# Caenorhabditis elegans CELE_F32B5.1 arginine kinase [O01854]

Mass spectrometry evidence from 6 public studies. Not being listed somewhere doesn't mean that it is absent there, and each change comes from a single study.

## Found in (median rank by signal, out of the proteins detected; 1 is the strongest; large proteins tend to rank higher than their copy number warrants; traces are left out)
- whole body (Caenorhabditis elegans with Salmonella enterica): no. 180 of 320 (1 study)
- whole body: no. 900 of 5100 (4 studies, 140 to 1500)

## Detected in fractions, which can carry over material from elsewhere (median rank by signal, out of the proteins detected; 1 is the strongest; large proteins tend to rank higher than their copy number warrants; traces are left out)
- whole animal, polysomes: no. 150 of 2900 (1 study)

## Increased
- whole wild-type Caenorhabditis elegans worms grown on E. coli | metformin (100 mM) vs untreated, in wild-type worms | 1.5x (n=3)